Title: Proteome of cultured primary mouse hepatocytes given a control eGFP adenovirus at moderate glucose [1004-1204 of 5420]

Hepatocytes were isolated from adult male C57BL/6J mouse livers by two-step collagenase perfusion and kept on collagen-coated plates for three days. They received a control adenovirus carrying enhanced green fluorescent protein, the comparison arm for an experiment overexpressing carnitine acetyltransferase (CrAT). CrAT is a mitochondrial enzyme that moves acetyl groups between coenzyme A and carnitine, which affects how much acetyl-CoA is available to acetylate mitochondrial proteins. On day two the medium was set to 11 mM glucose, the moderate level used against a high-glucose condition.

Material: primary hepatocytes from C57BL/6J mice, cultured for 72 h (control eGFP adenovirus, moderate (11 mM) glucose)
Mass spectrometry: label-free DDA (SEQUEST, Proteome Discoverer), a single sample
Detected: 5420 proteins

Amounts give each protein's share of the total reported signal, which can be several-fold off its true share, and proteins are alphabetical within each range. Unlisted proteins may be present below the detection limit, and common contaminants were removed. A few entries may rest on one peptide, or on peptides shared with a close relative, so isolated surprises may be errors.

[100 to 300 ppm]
Gene	Name
Akr1c12	Aldo-keto reductase a
Atl3	Atlastin-3
Chchd3	MICOS complex subunit Mic19
Cnpy2	Protein canopy homolog 2
Coro1b	Coronin-1B
Csde1	Cold shock domain-containing protein E1
Cyp2a5	Cytochrome P450
Dnaja1	DnaJ homolog subfamily A member 1
Dpp3	Dipeptidyl peptidase 3
Fkbp3	Peptidyl-prolyl cis-trans isomerase FKBP3
G3bp2	Ras GTPase-activating protein-binding protein 2
Hdgf	Heparin binding growth factor
Idi1	Isopentenyl-diphosphate Delta-isomerase 1
Lcn2	Neutrophil gelatinase-associated lipocalin
Mtfr1l	Mitochondrial fission regulator 1-like
Nucb1	Nucleobindin-1
Pak2	Serine/threonine-protein kinase PAK 2
Psmc5	26S proteasome regulatory subunit 8
Psmd6	26S proteasome non-ATPase regulatory subunit 6
Psmd8	26S proteasome non-ATPase regulatory subunit 8
Rab7a	Ras-related protein Rab-7a
Slc25a22	Mitochondrial glutamate carrier 1
Tes	Testin
Xylb	Xylulose kinase
Yars1	Tyrosine--tRNA ligase

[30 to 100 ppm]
Gene	Protein name
Abca6	ATP-binding cassette sub-family A member 6
Abhd11	sn-1-specific diacylglycerol lipase ABHD11
Acbd5	Acyl-CoA-binding domain-containing protein 5
Acot1	Acyl-coenzyme A thioesterase 1
Acot12	Acetyl-coenzyme A thioesterase
Acot7	Cytosolic acyl coenzyme A thioester hydrolase
Acp1	Low molecular weight phosphotyrosine protein phosphatase
Adi1	Acireductone dioxygenase
Adsl	Adenylosuccinate lyase
Agpat2	1-acyl-sn-glycerol-3-phosphate acyltransferase beta
Ahcyl1	S-adenosylhomocysteine hydrolase-like protein 1
Aimp1	Aminoacyl tRNA synthetase complex-interacting multifunctional protein 1
Akap12	A-kinase anchor protein 12
Apoa4	Apolipoprotein A-IV
Apob	Apolipoprotein B-100
Arpc1a	Actin-related protein 2/3 complex subunit 1A
Asph	Aspartyl/asparaginyl beta-hydroxylase
Auh	AU RNA binding protein/enoyl-coenzyme A hydratase
Bag3	BAG family molecular chaperone regulator 3
Bckdhb	2-oxoisovalerate dehydrogenase subunit beta, mitochondrial
Blvra	Biliverdin reductase A
Ca5a	Carbonic anhydrase 5A, mitochondrial
Calu	Calumenin
Cast	Calpastatin
Ccdc47	PAT complex subunit CCDC47
Cenpv	Centromere protein V
Cers2	Ceramide synthase 2
Cfl2	Cofilin-2
Cgn	Cingulin
Clic1	Chloride intracellular channel protein 1
Clpp	ATP-dependent Clp protease proteolytic subunit, mitochondrial
Cops4	COP9 signalosome complex subunit 4
Coro1c	Coronin-1C
Cse1l	Exportin-2
Csnk2a1	Casein kinase II subunit alpha
Dglucy	D-glutamate cyclase, mitochondrial
Dmac2	Distal membrane arm assembly complex 2
Dnaja2	DnaJ homolog subfamily A member 2
Dnajc3	DnaJ homolog subfamily C member 3
Dnm1l	Dynamin-1-like protein
Dnm2	Dynamin-2
Dync1i2	Cytoplasmic dynein 1 intermediate chain 2
Eftud2	116 kDa U5 small nuclear ribonucleoprotein component
Eif3f	Eukaryotic translation initiation factor 3 subunit F
Eif3l	Eukaryotic translation initiation factor 3 subunit L
Eif3m	Eukaryotic translation initiation factor 3 subunit M
Eif5b	Eukaryotic translation initiation factor 5B
Elavl1	ELAV-like protein 1
Eloc	Elongin-C
Eno2	Gamma-enolase
Enpep	Glutamyl aminopeptidase
Entpd5	nucleoside diphosphate phosphatase
Eps8l2	Epidermal growth factor receptor kinase substrate 8-like protein 2
Farsa	Phenylalanine--tRNA ligase alpha subunit
Fau	Ubiquitin-like FUBI-ribosomal protein eS30 fusion protein
Gfm1	Elongation factor G, mitochondrial
Gfus	GDP-L-fucose synthase
Glul	Glutamine synthetase
Gm20431	Predicted gene 20431
Gmps	GMP synthase [glutamine-hydrolyzing]
Gpx4	Phospholipid hydroperoxide glutathione peroxidase GPX4
Gusb	Beta-glucuronidase
H2az1	Histone H2A.Z
Hdhd3	Haloacid dehalogenase-like hydrolase domain-containing protein 3
Hist2h2aa1	Histone H2A type 2-A
Hmox1	Heme oxygenase 1
Hnrnpc	Heterogeneous nuclear ribonucleoproteins C1/C2
Hnrnph1	Heterogeneous nuclear ribonucleoprotein H1
Ighg3	Immunoglobulin heavy constant gamma 3
Impa1	Inositol-1-monophosphatase
Impdh2	Inosine-5'-monophosphate dehydrogenase 2
Ipo7	Importin-7
Irgm1	Immunity-related GTPase family M protein 1
Lamp2	Lysosome-associated membrane glycoprotein 2
Lmnb1	Lamin-B1
Lmnb2	Lamin-B2
Manf	Mesencephalic astrocyte-derived neurotrophic factor
Map4	Microtubule-associated protein 4
Mapk1	Mitogen-activated protein kinase 1
Mapre1	Microtubule-associated protein RP/EB family member 1
Mia3	Transport and Golgi organization protein 1 homolog
Mlycd	Malonyl-CoA decarboxylase, mitochondrial
Mtpn	Myotrophin
Mtx2	Metaxin-2
Mup17	Major urinary protein 17
Mup20	Major urinary protein 20
Myg1	MYG1 exonuclease
Myo6	Unconventional myosin-VI
Naa15	N(alpha)-acetyltransferase 15, NatA auxiliary subunit
Nat8f1	N-acetyltransferase 8 (GCN5-related) family member 1
Nat8f2	N-acetyltransferase family 8 member 2
Naxe	NAD(P)H-hydrate epimerase
Ncln	BOS complex subunit NCLN
Ndufa11	NADH dehydrogenase [ubiquinone] 1 alpha subcomplex subunit 11
Ndufa2	NADH dehydrogenase [ubiquinone] 1 alpha subcomplex subunit 2
Ndufb1	NADH dehydrogenase [ubiquinone] 1 beta subcomplex subunit 1
Ndufb3	NADH dehydrogenase [ubiquinone] 1 beta subcomplex subunit 3
Ndufc2	NADH dehydrogenase [ubiquinone] 1 subunit C2
Ndufs4	NADH dehydrogenase [ubiquinone] iron-sulfur protein 4, mitochondrial
Nono	Non-POU domain-containing octamer-binding protein
Npepl1	Probable aminopeptidase NPEPL1
Nsfl1c	NSFL1 cofactor p47
Nudt19	Acyl-coenzyme A diphosphatase NUDT19
Pabpc4	Polyadenylate-binding protein
Pacsin2	Protein kinase C and casein kinase substrate in neurons protein 2
Pafah1b2	Platelet-activating factor acetylhydrolase IB subunit alpha2
Paics	Bifunctional phosphoribosylaminoimidazole carboxylase/phosphoribosylaminoimidazole succinocarboxamide synthetase
Palld	Palladin
Parp9	Protein mono-ADP-ribosyltransferase PARP9
Pcna	Proliferating cell nuclear antigen
Pcyox1	Prenylcysteine oxidase 1
Pfkp	ATP-dependent 6-phosphofructokinase, platelet type
Picalm	Phosphatidylinositol-binding clathrin assembly protein
Pmm2	Phosphomannomutase 2
Pmpcb	Mitochondrial-processing peptidase subunit beta
Pon1	Serum paraoxonase/arylesterase 1
Prkar1a	cAMP-dependent protein kinase type I-alpha regulatory subunit
Prkar2a	cAMP-dependent protein kinase type II-alpha regulatory subunit
Psma4	Proteasome subunit alpha type-4
Psmb4	Proteasome subunit beta type-4
Psmb6	Proteasome subunit beta type-6
Psmb8	Proteasome subunit beta type-8
Pter	N-acetyltaurine hydrolase
Ptges3	Prostaglandin E synthase 3
Pura	Transcriptional activator protein Pur-alpha
Rab2a	Ras-related protein Rab-2A
Rab5c	Ras-related protein Rab-5C
Rad23b	UV excision repair protein RAD23 homolog B
Rap1a	Ras-related protein Rap-1A
Reep6	Receptor expression-enhancing protein 6
Riok3	Serine/threonine-protein kinase RIO3
Rmdn2	Regulator of microtubule dynamics protein 2
Rpl29	Large ribosomal subunit protein eL29
Rpl36a	Large ribosomal subunit protein eL42
Rpl39	Large ribosomal subunit protein eL39
Rps21	Small ribosomal subunit protein eS21
Rps26	Small ribosomal subunit protein eS26
Rps28	Small ribosomal subunit protein eS28
Rras	Ras-related protein R-Ras
Sdhd	Succinate dehydrogenase [ubiquinone] cytochrome b small subunit, mitochondrial
Sec23ip	SEC23-interacting protein
Septin2	Septin-2
Serbp1	SERPINE1 mRNA-binding protein 1
Slco1a1	Solute carrier organic anion transporter family member 1A1
Slco4a1	Solute carrier organic anion transporter family member 4A1
Snrpd3	Small nuclear ribonucleoprotein Sm D3
Sqstm1	Sequestosome-1
Srp68	Signal recognition particle subunit SRP68
Srsf1	Serine/arginine-rich splicing factor 1
Srsf6	Serine/arginine-rich splicing factor 6
Srsf7	Serine/arginine-rich splicing factor 7
Srxn1	Sulfiredoxin-1
Ssb	Lupus La protein homolog
Ssrp1	FACT complex subunit SSRP1
Stat3	Signal transducer and activator of transcription 3
Stbd1	Starch-binding domain-containing protein 1
Synj2	Synaptojanin-2
Tbca	Tubulin-specific chaperone A
Tfam	Transcription factor A, mitochondrial
Thnsl2	Threonine synthase-like 2
Thop1	Thimet oligopeptidase
Timm44	Mitochondrial import inner membrane translocase subunit TIM44
Tjp1	Tight junction protein 1
Tjp2	Tight junction protein 2
Tmed9	Transmembrane emp24 domain-containing protein 9
Tmem214	Transmembrane protein 214
Top1	DNA topoisomerase 1
Tpm3-rs7	Tropomyosin 3, related sequence 7
Ttpa	Alpha-tocopherol transfer protein
Ubr4	E3 ubiquitin-protein ligase UBR4
Usp47	Ubiquitin carboxyl-terminal hydrolase 47
Usp9x	Ubiquitin carboxyl-terminal hydrolase 9X
Utrn	Utrophin
Vapb	Vesicle-associated membrane protein, associated protein B and C
Xpnpep1	Xaa-Pro aminopeptidase 1
Ywhaq	14-3-3 protein theta